Catalase-peroxidase (katG), Escherichia coli

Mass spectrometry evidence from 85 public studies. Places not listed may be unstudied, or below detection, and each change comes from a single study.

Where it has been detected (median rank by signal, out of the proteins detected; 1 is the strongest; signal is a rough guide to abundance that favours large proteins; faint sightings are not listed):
cultured cells (Escherichia coli with Eggerthella lenta)	rank 45 of 1300 (1 study)
adhered cells	rank 73 of 1000 (1 study)
cultured cells (Escherichia coli with Escherichia phage hildybeyeler)	rank 180 of 2400 (1 study)
cultured cells (Escherichia coli with Piromyces finnis)	rank 160 of 1600 (1 study)
cultured cells	rank 160 of 1600 (70 studies, middle half 98 to 260)
cultured cells (Escherichia coli with Escherichia virus T7)	rank 370 of 2700 (1 study)
biofilm	rank 360 of 2100 (2 studies, 170 to 550)

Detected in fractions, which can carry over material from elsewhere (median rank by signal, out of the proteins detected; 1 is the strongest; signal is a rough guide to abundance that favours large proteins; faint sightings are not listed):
cultured cells, inclusion bodies	rank 43 of 1100 (1 study)
cultured cells, Tris-soluble fraction	rank 64 of 830 (1 study)
cultured cells, soluble high molecular weight fraction	rank 120 of 1800 (1 study)
culture medium (Escherichia phage lambda with Escherichia coli)	rank 160 of 1500 (1 study)
cultured cells, membrane vesicles, gradient fraction 2	rank 130 of 760 (1 study)
cultured cells, soluble fraction	rank 260 of 2100 (1 study)
cultured cells, 20S particles	rank 220 of 1100 (1 study)
cultured cells, insoluble fraction	rank 290 of 2000 (2 studies, 230 to 340)
cultured cells, 30S ribosomal particles	rank 210 of 1000 (1 study)
cultured cells, OOPS interphase	rank 220 of 1100 (1 study)
cultured cells, protein aggregates	rank 330 of 2400 (1 study)
cultured cells, membrane vesicles, gradient fraction 10	rank 250 of 1100 (1 study)
cultured cells, cell surface	rank 200 of 700 (1 study)
cultured cells, membrane vesicles	rank 300 of 1500 (1 study)
cultured cells, membrane vesicles, gradient fraction 11	rank 380 of 1900 (1 study)
cultured cells, 40S particles	rank 290 of 1000 (1 study)
cultured cells, membrane vesicles, gradient fraction 8	rank 410 of 2000 (1 study)
cultured cells, membrane vesicles, gradient fraction 7	rank 440 of 2000 (1 study)
cultured cells, membranes	rank 450 of 2000 (1 study)
cultured cells, membrane vesicles, gradient fraction 3	rank 420 of 1600 (1 study)
cultured cells, membrane vesicles, gradient fraction 6	rank 530 of 2000 (1 study)
cultured cells, membrane vesicles, gradient fraction 5	rank 560 of 2000 (1 study)
cultured cells, membrane vesicles, gradient fraction 4	rank 580 of 2000 (1 study)

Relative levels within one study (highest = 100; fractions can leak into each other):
fractions of cultured cells: membrane vesicles, gradient fraction 2 100, membrane vesicles 60, membrane vesicles, gradient fraction 8 56, membrane vesicles, gradient fraction 11 55, down to membrane vesicles, gradient fraction 5 42
fractions of cultured cells: Tris-soluble fraction 100, Tris/Triton X-100-soluble fraction 8, Tris/SDS-soluble fraction 1

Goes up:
fur ryhB double deletion vs wild type, anaerobic growth — uropathogenic Escherichia coli CFT073 cells grown in MOPS glucose minimal medium — 2-fold (n=3)
fur ryhB double deletion vs wild type, anaerobic growth — Escherichia coli K-12 MG1655 cells grown in MOPS glucose minimal medium — 2.1-fold (n=3)
exponential phase vs lag phase — Escherichia coli K-12 DH5α cells grown in M9LB medium — 1.4-fold (n=3)
exponential phase vs lag phase — OOPS interphase (protein-RNA adducts) from UV-cross-linked Escherichia coli K-12 DH5α cells grown in M9LB medium — 1.4-fold (n=3)
recA deletion vs wild type, both treated with ciprofloxacin — Escherichia coli clinical isolate FI10 cultures in LB medium — 1.9-fold (n=6)
recA deletion vs wild type, both treated with ciprofloxacin — Escherichia coli clinical isolate FI14 cultures in LB medium — 1.8-fold (n=6)
stationary phase (22 h) vs exponential phase (3 h) — Escherichia coli BLR(DE3) cells grown in Luria Bertani broth — 3.4-fold (n=5)
0.05 mM IPTG vs no IPTG, phaB plasmid — engineered E. coli strain MX203 cultures — 1.8-fold (n=3)
0.5 mM IPTG vs no IPTG, phaB plasmid — engineered E. coli strain MX203 cultures — 2.5-fold (n=3)
EPEC-0 infection (2 h) vs uninfected — human SNU-C5 colorectal cancer cells — 5.4-fold (n=2)
EPEC-1 infection (2 h) vs uninfected — human SNU-C5 colorectal cancer cells — 26-fold (n=2)
EPEC-2 infection (2 h) vs uninfected — human SNU-C5 colorectal cancer cells — 22-fold (n=2)
EPEC-1 TirAA infection (2 h) vs uninfected — human SNU-C5 colorectal cancer cells — 29-fold (n=2)

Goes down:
L31 deletion vs wild type — Escherichia coli K-12 MG1655 cells — 1.7-fold (n=3)
periplasmic hGH production (Hbp signal peptide) vs empty vector — Escherichia coli W3110 Δrha cells carrying a rhamnose-inducible expression vector, grown in LB — 1.5-fold (n=3)
aerobic vs anaerobic growth, wild type — Escherichia coli K-12 MG1655 cells grown in MOPS glucose minimal medium — 2.7-fold (n=3)
90 min outgrowth vs stationary phase (0 min) — Escherichia coli K-12 cells growing in LB — 4.8-fold (n=2)
hfq deletion vs wild type — Escherichia coli K-12 MG1655 cells grown in Gutnick minimal medium and nitrogen-starved for 24 h — 1.4-fold (n=3)
nitroxoline-resistant mutant M7 vs wild type — Escherichia coli ATCC 25922 grown to early stationary phase in Mueller-Hinton broth — 1.8-fold (n=4)
nitroxoline-resistant mutant M10 vs wild type — Escherichia coli ATCC 25922 grown to early stationary phase in Mueller-Hinton broth — 6.1-fold (n=4)
tusA deletion vs wild type — Escherichia coli BW25113 cells grown anaerobically in LB with nitrate — 2.1-fold (n=3)
2,2'-dipyridyl (iron chelation) vs no chelator, in tusA deletion — Escherichia coli BW25113 cells grown anaerobically in LB with nitrate — 2.7-fold (n=3)
K4M-derived strains (cnFDH) vs K4e parent (psFDH), during mevalonate production — formatotrophic engineered Escherichia coli strains carrying a mevalonate pathway plasmid, grown on formate and glucose — 2.1-fold (n=4)
K4M* strain vs K4e parental strain, during mevalonate production — engineered formatotrophic Escherichia coli K4 strains carrying the mevalonate pathway plasmid — 2-fold (n=4)
evolved K4Me1 vs K4e parental strain, during mevalonate production — engineered formatotrophic Escherichia coli K4 strains carrying the mevalonate pathway plasmid — 1.7-fold (n=4)
evolved K4Me2 vs K4e parental strain, during mevalonate production — engineered formatotrophic Escherichia coli K4 strains carrying the mevalonate pathway plasmid — 2.5-fold (n=4)
K4M* strain vs K4e parental strain — engineered formatotrophic Escherichia coli K4 strains — 1.9-fold (n=3); this study has 2 more such comparisons
strain LY177 vs strain BW25113, both in glucose — Escherichia coli cells grown in M9 minimal medium — 1.5-fold (n=3)

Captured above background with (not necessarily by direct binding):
XP probe pull-down vs DMSO without probe — avidin pull-downs from Escherichia coli K12 cells — 6.8-fold (n=4)
probe A-PM-P2 10 µM vs DMSO — probe-labelled Escherichia coli K-12 cells, avidin pull-down — 2.1-fold (n=4)
probe A-PM-P2 50 µM vs DMSO — probe-labelled Escherichia coli K-12 cells, avidin pull-down — 5.8-fold (n=4)

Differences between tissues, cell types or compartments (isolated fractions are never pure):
Tris/Triton X-100-soluble fraction vs Tris-soluble fraction — Escherichia coli K-12 MG1655 cells grown in LB to early stationary phase — 9.1-fold lower (n=3)
Tris/SDS-soluble fraction vs Tris-soluble fraction — Escherichia coli K-12 MG1655 cells grown in LB to early stationary phase — 140-fold lower (n=3)
outer membrane vesicles vs parent whole bacteria — Escherichia coli cultured cells — 22-fold lower (n=3)